# si:ch211-236p5.2 (NACHT, LRR and PYD domains-containing protein 3), Danio rerio [F1QEN0]

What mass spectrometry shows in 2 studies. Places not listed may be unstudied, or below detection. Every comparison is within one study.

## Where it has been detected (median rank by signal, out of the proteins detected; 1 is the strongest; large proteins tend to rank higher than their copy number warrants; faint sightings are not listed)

• ventricle; no. 3300 of 5000 (1 study)
• PAC2 cells; no. 4100 of 6400 (1 study)

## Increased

• zebrafish PAC2 embryonic cell line cultured cells | day 28 (late stationary phase) vs day 4 (early exponential phase) | 1.8x (n=3)
• zebrafish PAC2 embryonic cell line cultured cells | day 18 (early stationary phase) vs day 7 (mid-exponential phase) | 1.6x (n=3)